== UDP-N-acetylglucosamine 1-carboxyvinyltransferase 1 (murAA), Bacillus subtilis ==

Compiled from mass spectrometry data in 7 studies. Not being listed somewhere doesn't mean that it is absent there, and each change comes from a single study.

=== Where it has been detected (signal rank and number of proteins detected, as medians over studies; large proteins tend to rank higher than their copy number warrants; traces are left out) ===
  cultured cells — no. 210 of 1700 (6 studies, 58 to 290)
  pellicle biofilm — no. 320 of 2500 (1 study)

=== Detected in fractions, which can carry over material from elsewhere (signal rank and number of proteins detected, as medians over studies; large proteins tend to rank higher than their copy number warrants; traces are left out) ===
  cultured cells, soluble fraction — no. 180 of 1700 (1 study)

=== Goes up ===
  ymcA deletion vs wild type, before heat shock — Bacillus subtilis cultures grown in LB medium at 37 °C — 2.6x (n=3)
  ymcA deletion vs wild type, 60 min after shift to 54 °C — Bacillus subtilis cultures grown in LB medium at 37 °C — 2.1x (n=3)
  ymcA deletion vs wild type, late exponential phase — Bacillus subtilis 168 cells grown in LB — 2.4x (n=4)
  ymcA deletion vs (p)ppGpp0 parent, late exponential phase — Bacillus subtilis 168 cells grown in LB — 2x (n=4)

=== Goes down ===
  3% ethanol (60 min) vs untreated — Bacillus subtilis PY79 wild-type cells — 2.2x (n=3)
  3% ethanol (60 min) vs untreated, in stressosome deletion strain — Bacillus subtilis PY79 cells with clean deletion of rsbRA-rsbS and all other stressosome components — 2.1x (n=3)
  3% ethanol (60 min) vs untreated, in rsbRA/rsbS stop-codon strain — Bacillus subtilis PY79 cells with stop codons in rsbRA and rsbS and deletion of other stressosome components — 2.3x (n=3)
  transition phase vs late exponential phase, wild type — Bacillus subtilis 168 cells grown in LB — 4.9x (n=4)
  transition phase vs late exponential phase, ymcA deletion — Bacillus subtilis 168 cells grown in LB — 2.5x (n=4)
  transition phase vs late exponential phase, (p)ppGpp0 mutant — Bacillus subtilis 168 cells grown in LB — 2.2x (n=4)
  20 h vs 8 h of biofilm growth — pellicle biofilm of Bacillus subtilis NCIB 3610 — 2.7x (n=3)
  32 h vs 8 h of biofilm growth — pellicle biofilm of Bacillus subtilis NCIB 3610 — 2.9x (n=3)